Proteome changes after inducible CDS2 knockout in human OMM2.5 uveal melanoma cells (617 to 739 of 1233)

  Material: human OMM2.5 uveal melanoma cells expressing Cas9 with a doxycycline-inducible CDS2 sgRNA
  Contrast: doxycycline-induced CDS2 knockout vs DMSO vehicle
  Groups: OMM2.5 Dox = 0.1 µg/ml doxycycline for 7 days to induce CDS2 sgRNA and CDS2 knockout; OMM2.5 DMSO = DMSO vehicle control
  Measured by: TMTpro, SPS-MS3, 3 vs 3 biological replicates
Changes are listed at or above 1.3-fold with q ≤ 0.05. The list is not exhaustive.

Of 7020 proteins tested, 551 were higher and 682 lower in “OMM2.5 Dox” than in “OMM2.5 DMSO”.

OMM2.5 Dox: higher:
  NPC2	1.4x, 3/3 agree
  ECI1	1.4x, 3/3 agree
  IDH3A	1.4x, 3/3 agree
  GHITM	1.4x, 3/3 agree
  GNS	1.4x, 3/3 agree
  NIFK	1.4x, 3/3 agree
  NIP7	1.4x, 3/3 agree
  MGAT5B	1.4x, 3/3 agree
  CYP2U1	1.4x, 3/3 agree
  YIPF4	1.4x, 3/3 agree
  CBS	1.4x, 3/3 agree
  LDHD	1.4x, 3/3 agree
  RPL26L1	1.4x, 3/3 agree
  SERINC1	1.4x, 3/3 agree
  MGAT5	1.4x, 3/3 agree
  P3H1	1.4x, 3/3 agree
  AP1AR	1.4x, 3/3 agree
  PRRC1	1.4x, 3/3 agree
  TES	1.4x, 3/3 agree
  PSEN2	1.4x, 3/3 agree
  ACP2	1.4x, 3/3 agree
  NDUFAF5	1.4x, 3/3 agree
  COX19	1.4x, 3/3 agree
  KPNA4	1.4x, 3/3 agree
  TMED2	1.4x, 3/3 agree
  SEC61B	1.4x, 3/3 agree
  OTUD6B	1.4x, 3/3 agree
  ACO1	1.4x, 3/3 agree
  ALDH6A1	1.4x, 3/3 agree
  PCYT1A	1.4x, 3/3 agree
  GOLGA1	1.4x, 3/3 agree
  NDUFA12	1.4x, 3/3 agree
  TTYH2	1.4x, 3/3 agree
  DKC1	1.4x, 3/3 agree
  CYC1	1.4x, 3/3 agree
  FHL3	1.4x, 3/3 agree
  PACC1	1.4x, 3/3 agree
  NOL3	1.4x, 3/3 agree
  COPG1	1.4x, 3/3 agree
  CLMN	1.4x, 3/3 agree
  CLN3	1.4x, 3/3 agree
  DESI1	1.4x, 3/3 agree
  IDH1	1.4x, 3/3 agree
  DHODH	1.4x, 3/3 agree
  SDR39U1	1.4x, 3/3 agree
  LPCAT3	1.4x, 3/3 agree
  TPBGL	1.4x, 3/3 agree
  ATP6AP1	1.4x, 3/3 agree
  MAGED1	1.4x, 3/3 agree
  RPL37A	1.4x, 3/3 agree
  HMGCR	1.4x, 3/3 agree
  IVD	1.4x, 3/3 agree
  GAR1	1.4x, 3/3 agree
  RPF1	1.4x, 3/3 agree
  NAB2	1.4x, 3/3 agree
  VAMP8	1.4x, 3/3 agree
  ADSS1	1.4x, 3/3 agree
  SRCIN1	1.4x, 3/3 agree
  RABEPK	1.4x, 3/3 agree
  RMDN1	1.4x, 3/3 agree
  GLB1	1.4x, 3/3 agree

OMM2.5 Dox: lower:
  EFHD1	1.6x, 3/3 agree
  DDX11	1.6x, 3/3 agree
  TNIP1	1.6x, 3/3 agree
  KDM4B	1.6x, 3/3 agree
  RPS27A	1.6x, 3/3 agree
  BAIAP2L1	1.6x, 3/3 agree
  CAMK4	1.6x, 3/3 agree
  CTNNAL1	1.6x, 3/3 agree
  GASK1B	1.6x, 3/3 agree
  ALPK1	1.6x, 3/3 agree
  GPR161	1.6x, 3/3 agree
  BCL2L12	1.6x, 3/3 agree
  DCT	1.6x, 3/3 agree
  CDC42EP3	1.6x, 3/3 agree
  SEMA6A	1.6x, 3/3 agree
  HLTF	1.6x, 3/3 agree
  CDK17	1.6x, 3/3 agree
  PTP4A1	1.6x, 3/3 agree
  RYBP	1.6x, 3/3 agree
  NASP	1.6x, 3/3 agree
  ABCD3	1.6x, 3/3 agree
  BRCA2	1.6x, 3/3 agree
  KCTD3	1.6x, 3/3 agree
  EEPD1	1.6x, 3/3 agree
  DSCC1	1.6x, 3/3 agree
  CEP152	1.6x, 3/3 agree
  SUZ12	1.6x, 3/3 agree
  MCM6	1.6x, 3/3 agree
  POLE3	1.6x, 3/3 agree
  SYNE2	1.6x, 3/3 agree
  PSMA7	1.6x, 3/3 agree
  EIF4EBP2	1.6x, 3/3 agree
  APBB1	1.6x, 3/3 agree
  SDC1	1.6x, 3/3 agree
  ARG2	1.6x, 3/3 agree
  SMG5	1.6x, 3/3 agree
  BRAT1	1.6x, 3/3 agree
  REV3L	1.6x, 3/3 agree
  CIB1	1.6x, 3/3 agree
  IGSF11	1.6x, 3/3 agree
  RXRA	1.6x, 3/3 agree
  BCOR	1.6x, 3/3 agree
  RBL1	1.6x, 3/3 agree
  RFC1	1.5x, 3/3 agree
  NUDT15	1.5x, 3/3 agree
  MCM2	1.5x, 3/3 agree
  CEP128	1.5x, 3/3 agree
  CABLES1	1.5x, 3/3 agree
  CCDC85C	1.5x, 3/3 agree
  EHHADH	1.5x, 3/3 agree
  ZHX1	1.5x, 3/3 agree
  CCHCR1	1.5x, 3/3 agree
  USP54	1.5x, 3/3 agree
  ZRANB1	1.5x, 3/3 agree
  APC	1.5x, 3/3 agree
  PLEK2	1.5x, 3/3 agree
  ZFHX4	1.5x, 3/3 agree
  ADD3	1.5x, 3/3 agree
  DNMT3A	1.5x, 3/3 agree
  PRPS2	1.5x, 3/3 agree
  TMC6	1.5x, 3/3 agree
  NSD1	1.5x, 3/3 agree